**Cisterna magna cerebrospinal fluid proteome of untreated rhesus macaques (1 to 377 of 754)**

Cerebrospinal fluid was drawn through indwelling cisterna magna cannulas from rhesus macaques assigned to the vehicle arm of a study of a BACE inhibitor. The samples were taken 24 h and 1 h before a single oral dose of vehicle (hydroxypropylmethylcellulose), so they show the resting CSF proteome. BACE1 is the protease that starts amyloid-β production from APP and also sheds the ectodomains of other membrane proteins, such as SEZ6 and gp130, into the fluid.

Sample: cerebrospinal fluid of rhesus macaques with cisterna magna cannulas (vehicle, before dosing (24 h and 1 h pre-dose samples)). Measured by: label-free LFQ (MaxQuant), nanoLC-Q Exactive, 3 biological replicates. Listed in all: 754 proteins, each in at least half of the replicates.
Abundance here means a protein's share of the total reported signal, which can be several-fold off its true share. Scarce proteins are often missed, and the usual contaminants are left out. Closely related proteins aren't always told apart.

gene,accession,protein,share (ppm)
TF,F7DHR8,Serotransferrin,150000
ALB,Q28522,Albumin,96000
PTGDS,F7EEW0,Prostaglandin-H2 D-isomerase,65000
APOE,F7BSJ1,,43000
SERPINA1,F6SEN6,Alpha-1-antitrypsin,42000
CLU,F6S885,Clusterin,34000
TTR,F6VU69,,28000
CST3,O19092,Cystatin-C,28000
APOA1,F7FQM7,Apolipoprotein A-I,28000
AGT,F6TLR3,,18000
ENPP2,F7CJD1,Autotaxin,15000
CHGB,F6RXB4,Secretogranin-1,15000
A2M,F6TNV9,,14000
C3,F7EV32,Complement C3,14000
APOD,F7FST1,Apolipoprotein D,14000
CFB,F6YJY7,,14000
C4B,H9H2P7,,13000
F6YW79,F6YW79,,12000
HPX,F7C9A4,Hemopexin,12000
OGN,F6TE11,Mimecan,11000
DKK3,F6WNA0,Dickkopf-related protein 3,11000
B2M,Q6V7J5,Beta-2-microglobulin,10000
GC,F6WR34,Vitamin D-binding protein,9800
SOD3,F7H9D9,Superoxide dismutase,6800
SPARCL1,F6R2E7,SPARC-like protein 1,6600
PSAP,F7F376,Prosaposin,6300
HRG,F6ZZL9,Histidine-rich glycoprotein,6100
SERPING1,F7F4G6,Plasma protease C1 inhibitor,6100
IGFBP7,F6QI33,Insulin-like growth factor-binding protein 7,6000
F7BQM7,F7BQM7,,6000
CP,F7GFB4,Ceruloplasmin,5900
SPP1,F7F5M6,Osteopontin isoform a,5700
AHSG,F6WRS6,Alpha-2-HS-glycoprotein,5300
C7,F7ALN6,Complement component C7,5300
APLP1,F7ARH2,,5000
H9H2V9,H9H2V9,Ig-like domain-containing protein,5000
HP,F6Z0R5,,4900
IGFBP2,F6YKM5,,4700
KLK6,F6XIP4,Kallikrein-6 isoform A preproprotein,4400
CHGA,F6RAA1,Chromogranin-A,4300
SERPINA3,F6SL79,Alpha-1-antichymotrypsin,4000
CFD,F6YBP7,Complement factor D,3800
APOA2,P02653,Apolipoprotein A-II,3800
FGG,F6UZ20,Fibrinogen gamma chain,3700
SCG3,F7HMQ6,Secretogranin-3,3700
CHL1,F7B8S4,Neural cell adhesion molecule L1-like protein,3400
SERPIND1,F6XIG8,Heparin cofactor 2,3400
CLEC3B,F6T0W5,C-type lectin domain family 3 member B,3200
CNDP1,F7EVX1,Carnosine dipeptidase 1,3200
NRCAM,F6V7H4,Neuronal cell adhesion molecule,3100
PCOLCE,F7GZY1,Procollagen C-endopeptidase enhancer 1,2900
SOD1,Q8HXQ0,Superoxide dismutase [Cu-Zn],2900
PCSK1N,F7G8B6,Proprotein convertase subtilisin/kexin type 1 inhibitor,2900
LOC723165,H9H5J7,,2800
LYZ,P30201,Lysozyme C,2800
APP,F7ELT5,Amyloid-beta A4 protein,2700
PLTP,F6RAZ7,Phospholipid transfer protein,2700
SERPINC1,F6Y0N9,,2700
LUM,F6PRP0,Lumican,2500
NELL2,F7GWK3,Protein kinase C-binding protein NELL2,2500
CPE,F7FE30,Carboxypeptidase E,2300
CFH,H9H3P5,Complement factor H,2200
ORM1,F7H7G9,Alpha-1-acid glycoprotein,2200
FGA,F6UZ60,Fibrinogen alpha chain,2100
VGF,F6QHR1,VGF nerve growth factor inducible,2100
CD14,B3Y6B8,Monocyte differentiation antigen CD14,2000
B3GNT1,F6XMM3,,2000
C2,F6YK65,Complement C2,1900
C1S,F7EI47,Complement C1s,1900
FGB,F6UZ87,Fibrinogen beta chain,1900
APOA4,F6XU42,,1900
CNTN1,F7H8M8,Contactin-1,1800
SERPINF1,F6ZGR2,Serpin family F member 1,1800
H9H2N4,H9H2N4,,1800
CHI3L1,F7EL64,Chitinase-3-like protein 1,1700
A1BG,F7FJQ0,Alpha-1-B glycoprotein,1700
C1R,F7DNJ5,Complement C1r subcomponent,1600
ECM1,F7H532,Extracellular matrix protein 1,1600
ITIH5,F7A9P0,Inter-alpha-trypsin inhibitor heavy chain 5,1600
AFM,F7HAH7,Afamin,1500
PENK,F7H3N8,,1500
VTN,F6SSW9,Vitronectin,1400
SCG2,F6ZTY9,Secretogranin-2,1400
GM2A,F6WMW1,Ganglioside GM2 activator,1400
COL1A1,F7BJV7,Collagen alpha-1(I) chain preproprotein,1400
GSN,F7HP21,Gelsolin,1300
BCAN,F7HJ53,Brevican core protein,1300
NPC2,F7HRU3,,1300
CDH2,F6WI86,Cadherin-2,1200
PAM,F7BDW8,Peptidylglycine alpha-amidating monooxygenase,1200
CRTAC1,F7F2I8,Cartilage acidic protein 1,1100
ITIH4,F7GAG4,Inter-alpha-trypsin inhibitor heavy chain 4,1100
MEGF8,F6TNE5,Multiple epidermal growth factor-like domains protein 8,1100
SERPINF2,F7BTD3,Serpin family F member 2,1100
RNASE1,Q8SPN5,Ribonuclease pancreatic,1100
C9,F7GRY2,Complement component C9,1100
LOC699022,F6WG54,,1100
CNTN2,F6ZIK5,Contactin-2,1000
MMP2,F7GIP9,,1000
WFIKKN2,F7GFJ7,"WAP, Kazal, immunoglobulin, Kunitz and NTR domain-containing protein 2",960
RBP4,F7GF01,Retinol-binding protein 4,950
TIMP1,Q95KL9,Metalloproteinase inhibitor 1,940
RARRES2,H9H322,Retinoic acid receptor responder protein 2,930
RNASE4,F7FYP1,Ribonuclease 4,840
PRNP,P67997,Major prion protein,840
C1QC,F7HEL0,Complement C1q C chain,820
F2,F7CHB6,,820
AZGP1,F6YWS9,Zinc-alpha-2-glycoprotein,820
TGFBI,F6YNC7,Transforming growth factor-beta-induced protein ig-h3,790
IGFBP4,F7HF07,Insulin-like growth factor-binding protein 4,790
NPTXR,F7AP45,Neuronal pentraxin receptor,780
CADM3,F7BNU9,,780
LSAMP,F7FED6,Limbic system associated membrane protein,780
LOC701872,F6RNE3,,780
OMD,F6TDZ4,,760
C1QA,F7HEL4,,740
FSTL1,F7H1Q5,Follistatin-related protein 1,730
DAG1,F6RU72,Dystroglycan 1,730
SCRG1,F6PPY8,,720
NID1,F7DF16,Nidogen-1,690
HBB,P02026,Hemoglobin subunit beta,670
CD59,F6QCT1,CD59 glycoprotein,670
CHIT1,F7E1Y2,Chitotriosidase-1,670
FBLN1,F6PLV7,Fibulin-1,670
FAM3C,F6PJM4,FAM3 metabolism regulating signaling molecule C,670
C1QC,F7HEK8,,660
THY1,O62643,Thy-1 membrane glycoprotein,640
CTSB,F6QQ66,Cathepsin B,610
SAA4,F6V9Q5,Serum amyloid A protein,610
SLITRK4,F7GI13,SLIT and NTRK like family member 4,590
APOC3,F7FQN1,,590
UBA52,F7GN03,Ubiquitin-ribosomal protein eL40 fusion protein,590
MFAP4,F7EAL5,,580
AEBP1,F6PLZ7,Adipocyte enhancer-binding protein 1,580
OPCML,F6WLQ9,Opioid binding protein/cell adhesion molecule like,560
ANG,Q8WN63,Angiogenin,550
C16orf89,F7HE33,,550
QSOX1,F7HHU1,,550
ITIH2,F7A9T8,Inter-alpha-trypsin inhibitor heavy chain 2,540
NUCB1,F6ZVE3,Nucleobindin-1,540
SPARC,F7GQU8,,530
SEMA7A,F7EMJ2,,530
COL6A1,F6ZXR6,Collagen alpha-1(VI) chain,520
IDS,F6Z687,,520
PTPRZ1,F7DJJ9,Receptor-type tyrosine-protein phosphatase zeta,510
F6R167,F6R167,,510
COL6A3,F7AG82,Collagen type VI alpha 3 chain,500
PEBP4,F6S0N0,Phosphatidylethanolamine binding protein 4,500
F12,F7FY72,Coagulation factor XII,500
LGALS3BP,F7CNK6,Galectin-3-binding protein,490
NCAN,F7G512,,480
PLG,F7CC91,Plasminogen,480
NPTX1,F7BPE4,Neuronal pentraxin-1,480
PROS1,F6WG91,Vitamin K-dependent protein S,470
CFI,F7HTT9,Group XIIA secretory phospholipase A2,450
CD163,F7DAU3,Scavenger receptor cysteine-rich type 1 protein M130,450
FETUB,F6ZZW1,Fetuin B,450
GOLM1,F7FX41,Golgi membrane protein 1,450
LOC100426579,F7HQ10,L-lactate dehydrogenase,420
PGLYRP2,F6YYJ9,Peptidoglycan recognition protein 2,420
SEZ6L,F7GPP8,Seizure 6-like protein,410
C8B,F6TP36,,400
LOC705352,F7HAP8,Histone H4,400
APLP2,F7FJ90,Amyloid beta like protein 2,400
HBA,P63108,Hemoglobin subunit alpha,390
EGK_13163,F7GIR1,Collagenase NC10/endostatin domain-containing protein,390
H9H423,H9H423,,390
F7DNI9,F7DNI9,,370
CSF1R,F6TNL5,receptor protein-tyrosine kinase,370
FBN1,F6YVP3,Fibrillin-1,370
F6W3M2,F6W3M2,Immunoglobulin heavy constant mu,370
NEO1,F7ADF9,Neogenin,370
FBLN5,F6V2Y9,Fibulin-5,360
EPHA4,F7EIX4,,360
HSPG2,F7FSZ9,Basement membrane-specific heparan sulfate proteoglycan core protein,350
VSTM2A,F7BNE3,V-set and transmembrane domain-containing protein 2A,350
DCN,F6PRM5,Decorin,350
ITIH1,F7GAT9,Inter-alpha-trypsin inhibitor heavy chain H1,340
IGFBP3,F6U2J6,,340
CUTA,F6TPP3,Protein CutA,330
IGFALS,F6Y7Q4,Insulin-like growth factor-binding protein complex acid labile subunit,330
MAN1A1,F6YY29,"alpha-1,2-Mannosidase",320
CST6,F7B7R7,,320
CADM4,F6Q7Q5,Cell adhesion molecule 4,320
CD44,F6ZDX2,CD44 antigen,310
LMAN2,F7FQ55,"Lectin, mannose binding 2",310
PI16,F6RSK7,Peptidase inhibitor 16,310
NEGR1,F7HQB1,Neuronal growth regulator 1,310
BTD,F7HEG8,,310
C13H2orf40,F7G2Y3,,310
F6Z2H8,F6Z2H8,,300
LY6H,F6VQ07,,300
ALCAM,F7E9U2,CD166 antigen,300
SERPINI1,F6V360,Neuroserpin,290
NCAM2,F6ZL56,,290
IGSF8,F6V1H3,Immunoglobulin superfamily member 8,290
PLXDC2,F6SH47,Plexin domain containing 2,290
LRG1,F7HCV8,Leucine rich alpha-2-glycoprotein 1,290
PEBP1,F5CI18,Phosphatidylethanolamine-binding protein 1,280
LGALS1,F7HIP9,,280
F6R9H5,F6R9H5,,280
ATP6AP1,F7GKQ8,ATPase H+ transporting accessory protein 1,280
LRP1,F7DEG1,,280
C5,F7GHV1,Complement C5,280
SEMA4B,F7HP57,Semaphorin-4B,270
TMSB4X,F7BZ29,Thymosin beta 4 X-linked,270
F6WAM6,F6WAM6,Ig-like domain-containing protein,270
ATP6AP2,F7EMR9,Renin receptor,260
OMG,F7GZA4,Oligodendrocyte-myelin glycoprotein,260
CGREF1,F7GPR1,Cell growth regulator with EF hand domain protein 1,260
F6XLC3,F6XLC3,,250
H9H433,H9H433,Ig-like domain-containing protein,250
PAPLN,F6WT57,Papilin,250
FBLN2,F6UHI1,Fibulin-2,240
AMBP,F6UQI4,Protein AMBP,230
MEGF10,F6ZB61,Multiple epidermal growth factor-like domains protein 10,230
OLFML3,F7FB04,Homeodomain interacting protein kinase 1,230
COL3A1,F6V7P3,Collagen type III alpha 1 chain,230
HEXB,F7FNG8,Beta-hexosaminidase,230
SERPINA6,F7F6V9,Corticosteroid-binding globulin,220
ALDOC,F6ULB8,Fructose-bisphosphate aldolase,220
H9H5G2,H9H5G2,,220
EFEMP2,F6QSF0,EGF-containing fibulin-like extracellular matrix protein 2,210
SPOCK2,F6UWN5,Testican-2,210
EXTL2,F6S245,Exostosin-like 2,210
AGRN,F7G642,Agrin,200
CD55,F7HC68,Complement decay-accelerating factor,200
APOC2,G7NMB2,Apolipoprotein C-II,200
LYNX1,P61050,Ly-6/neurotoxin-like protein 1,200
KLKB1,F6PJA8,,200
RNASE6,O46533,Ribonuclease K6,190
NRXN2,F6Z7U0,Neurexin-2,190
TPP1,F7BXH4,Tripeptidyl-peptidase 1,190
PAEP,F6YKN5,Progestagen associated endometrial protein,190
SERPINA5,F6WYB6,Serpin family A member 5,180
TMEM132A,F7G7B5,,180
ALDOA,F6SYL4,Fructose-bisphosphate aldolase,180
FGFR1,F7A4T4,Fibroblast growth factor receptor,180
SPON1,F6T581,,180
C4BPA,F6RNZ2,C4b-binding protein alpha chain,180
NRXN3,F6SYF6,Neurexin-3,180
GPR37L1,F6TEF3,Endothelin B receptor-like protein 2,180
LAMB1,F7HPY4,Laminin subunit beta-1,180
CTSD,F7H7Y3,,170
CST1,F6ZNT9,,170
NCAM1,F6RM33,Neural cell adhesion molecule 1,170
C8A,F6U5Q9,Complement C8 alpha chain,170
ITIH3,F7GAT4,Inter-alpha-trypsin inhibitor heavy chain H3,170
CADM1,F7DZA1,,160
ADGRL1,F7C0V2,Adhesion G protein-coupled receptor L1,160
PRG4,F7EED5,Proteoglycan 4,160
RGMA,F7H6N4,,150
COMP,F7H6X3,Cartilage oligomeric matrix protein,150
SERPINA4,F6UJL8,,150
CFP,F7CGG5,Properdin,150
LFNG,F7GN81,"Beta-1,3-N-acetylglucosaminyltransferase",150
IGFBP5,F6YKJ0,Insulin-like growth factor-binding protein 5,150
VMO1,F7HR94,Vitelline membrane outer layer protein 1 homolog,150
CDH4,F7DGM2,Cadherin-4,150
CLSTN3,F7DNG4,Calsyntenin-3,150
H9H3J0,H9H3J0,,150
CALR,F7FMQ2,,150
HTRA1,F7E9G7,,150
SEZ6,F7F6J3,Seizure protein 6 homolog isoform 1,140
F7A8I0,F7A8I0,,140
PTPRN2,F6UWH5,Protein tyrosine phosphatase receptor type N2,140
CELF6,F7GCB0,Beta-hexosaminidase,140
CPQ,F7H5T8,,140
CFL1,F6RBB3,,140
FSTL4,F7BX29,Follistatin like 4,140
PLXNB2,F7E8S5,Plexin-B2,140
MYOC,F7GIJ0,Myocilin,140
CSF1,F7HKZ9,Macrophage colony-stimulating factor 1,140
GPX5,F6Q074,Glutathione peroxidase,130
CNTFR,F7HC46,Ciliary neurotrophic factor receptor subunit alpha,130
GPR37,F7B4P4,G protein-coupled receptor 37,130
HGFAC,F7DH19,Hepatocyte growth factor activator serine protease,130
IL6ST,F7FXB6,Interleukin-6 receptor subunit beta,130
SDF4,F7CX74,45 kDa calcium-binding protein,130
SUSD5,F7AR46,Sushi domain containing 5,130
MRC1,F6PK24,Macrophage mannose receptor 1,130
PTPRG,F7EHH7,Receptor-type tyrosine-protein phosphatase gamma,130
F7F0D6,F7F0D6,Ig-like domain-containing protein,130
MCAM,F6SM35,Cell surface glycoprotein MUC18,130
GAS6,F6SWZ6,Growth arrest-specific protein 6,120
PPIA,P62940,Peptidyl-prolyl cis-trans isomerase A,120
CTBS,F6QZ27,Di-N-acetylchitobiase,120
RNASET2,F7ASF6,Ribonuclease T2,120
LRRC4B,F7H0A3,Leucine rich repeat containing 4B,120
PTPRS,F7HGA1,Receptor-type tyrosine-protein phosphatase S,120
VSIG4,F7HIJ2,V-set and immunoglobulin domain containing 4,120
LAMC1,F6WVB2,Laminin subunit gamma-1,120
CTSZ,F6S8W9,Cathepsin Z,120
C6,F7HG52,Complement component C6,120
BPNT2,F7FZ79,"Golgi-resident adenosine 3',5'-bisphosphate 3'-phosphatase",120
ADAM22,F7GSM9,ADAM metallopeptidase domain 22,120
SEZ6L2,F6XX70,,110
LAMA2,F7H3A8,Laminin subunit alpha-2,110
FMOD,F7FA56,Fibromodulin,110
LOC100428470,F7F7N0,,110
GAPDH,F6WJJ6,Glyceraldehyde-3-phosphate dehydrogenase,110
ENDOD1,F7AJA1,Endonuclease domain containing 1,110
TNFRSF21,F7HMX4,Tumor necrosis factor receptor superfamily member 21,110
NOV,F6WCM6,,110
CTSC,F7H3F1,Dipeptidyl peptidase 1,110
LTBP4,F7H9U1,Latent-transforming growth factor beta-binding protein 4,110
PFN1,F7H2A5,Profilin,110
LCP1,F7HQU5,Lymphocyte cytosolic protein 1,100
PRRT3,F7HJU3,Proline-rich transmembrane protein 3,100
IGJ,F7HLZ2,,100
CBLN3,F6YMC1,Cerebellin-3,100
VCAN,F7C5T5,Versican core protein,100
HSPA5,F7C3R1,Endoplasmic reticulum chaperone BIP,100
FRZB,F7BWZ1,Secreted frizzled-related protein 3,100
VCAM1,F6W7X9,Vascular cell adhesion protein 1,100
PLXDC1,F7CEC9,Plexin domain containing 1,99
LOC100426255,F7GFV8,Protein-L-isoaspartate O-methyltransferase,99
LAMP2,F7BCN1,Lysosome-associated membrane glycoprotein 2,99
ADGRB2,F7FAA5,Adhesion G protein-coupled receptor B2,99
SORCS3,F6QFA6,VPS10 domain-containing receptor SorCS3,99
GSTP1,Q28514,Glutathione S-transferase P,99
TXN,P29451,Thioredoxin,98
CACNA2D1,F7A5D8,Calcium voltage-gated channel auxiliary subunit alpha2delta 1,98
SLITRK1,F6S8N3,SLIT and NTRK-like protein 1,98
COCH,F7C5Y0,Cochlin,97
LYVE1,F7AVS7,Lymphatic vessel endothelial hyaluronic acid receptor 1,96
PIK3IP1,F7CNM1,Phosphoinositide-3-kinase-interacting protein 1,96
SIRPA,F7HFE7,,93
F7H1T8,F7H1T8,,92
VIM,F7EIV0,,92
H9H2Q6,H9H2Q6,,91
CDH13,F7GKB6,Cadherin-13,91
OAF,F6V7A9,Out at first protein homolog,91
PDYN,F6R267,Proenkephalin-B,91
CD5L,F7FUB7,CD5 molecule like,90
C8G,F7GRA6,Complement component C8 gamma chain,90
MBL1,F7H263,Mannose-binding protein C,90
ISLR,F7GQX1,Immunoglobulin superfamily containing leucine-rich repeat protein,89
APOB,F7CEU1,Apolipoprotein B-100,88
PTPRD,F7DWH2,Receptor-type tyrosine-protein phosphatase delta,87
F7A5A1,F7A5A1,,87
PLBD2,F6Z3Z9,Phospholipase B-like,87
MDH1,F7HSV9,Malate dehydrogenase,87
ADAMTS1,F6Z3Q2,,86
CPN2,F7B749,Carboxypeptidase N subunit 2,85
GRN,F7HAM9,Progranulin,85
CXCL16,F7AGQ0,C-X-C motif chemokine 16,84
NICOL1,F7GP19,NELL2-interacting cell ontogeny regulator 1,83
SCG5,F7DRU4,,83
CARTPT,F6WIA0,Cocaine- and amphetamine-regulated transcript protein,83
TIMP-2,Q95KL8,Tissue inhibitor of matrix metalloproteinase-2,83
DNER,F6UXR7,Delta/notch like EGF repeat containing,82
SLITRK3,F7GMP9,SLIT and NTRK like family member 3,82
SIAE,F6THI3,Sialate O-acetylesterase,82
MINPP1,F6SM78,,82
FGFR3,F7FZR9,Fibroblast growth factor receptor,81
CNTN6,F6UQU5,Contactin 6,81
CALB1,F7H3Y5,,80
ENO1,F7HMT2,Enolase,80
ATRN,F6X837,Attractin,79
LOC700114,F7HN33,,79
SERPINA7,F7DIN9,Alpha-1-antitrypsin,79
SORCS1,F7A6D9,VPS10 domain-containing receptor SorCS1,78
TGFBR3,F7GLX3,Transforming growth factor beta receptor type 3,78
CLC,F6XPQ9,,77
HIST1H2AJ,F7C6Q8,Histone H2A,77
SPOCK1,F7B8Z2,Testican-1,77
B3GNT2,F7AT08,Hexosyltransferase,77
EFCAB14,F7AV87,EF-hand calcium binding domain 14,76
ACTN4,F7GV42,,76
PCSK2,F7GNE5,Neuroendocrine convertase 2,76
NID2,F7E981,Nidogen-2,76
F7A5C9,F7A5C9,,74
ST6GAL2,F7GGB1,"Beta-galactoside alpha-2,6-sialyltransferase 2",74
FAT2,F7E6Z1,Protocadherin Fat 2,74
CDH15,F7HB21,Cadherin-15,74
RNASE3,F7GKX7,Eosinophil cationic protein,73

Beside blood-derived transferrin and albumin, the most abundant proteins include ones made mainly in the brain and choroid plexus: prostaglandin-H2 D-isomerase (beta-trace), cystatin C, transthyretin and apolipoprotein E. Neuronal secretory proteins (secretogranins, chromogranin A) and shed adhesion-molecule ectodomains such as CHL1, NRCAM and APLP1 also appear. Plasma proteins such as complement factors, haptoglobin and fibrinogen reflect the normal exchange between blood and CSF.